Title: Escherichia coli galS (HTH-type transcriptional regulator GalS) [P25748]

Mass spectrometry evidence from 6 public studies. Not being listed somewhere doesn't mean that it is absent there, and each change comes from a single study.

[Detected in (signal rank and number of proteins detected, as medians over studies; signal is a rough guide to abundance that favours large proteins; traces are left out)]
cultured cells (Escherichia coli with Piromyces finnis)	no. 490 of 1600 (1 study)
cultured cells (Escherichia coli with Escherichia virus T7)	no. 1700 of 2700 (1 study)
biofilm	no. 1600 of 2400 (1 study)

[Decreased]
nitroxoline-resistant mutant M7 vs wild type — Escherichia coli ATCC 25922 grown to early stationary phase in Mueller-Hinton broth — 1.6x (n=4)
nitroxoline-resistant mutant M10 vs wild type — Escherichia coli ATCC 25922 grown to early stationary phase in Mueller-Hinton broth — 1.7x (n=4)
lon E240K suppressor vs rnpA49 parent, both at 30 C — Escherichia coli K-12 MG1655 cultures — 1.7x (n=2)
lon E240K suppressor vs rnpA49 parent, both at 40 C — Escherichia coli K-12 MG1655 cultures — 2.8x (n=2)
corramycin (0.125x MIC) vs DMSO — Escherichia coli ATCC 25922 cells grown in LB to early stationary phase — 2.6x (n=4)